Pyroglutamylglycine

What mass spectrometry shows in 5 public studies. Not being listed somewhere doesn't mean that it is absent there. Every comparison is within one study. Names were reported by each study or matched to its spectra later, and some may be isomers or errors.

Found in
blood serum (Homo sapiens); 3 studies
blood plasma (Homo sapiens); 2 studies
skeletal muscle (Bos taurus); 1 study
urine (Homo sapiens); 1 study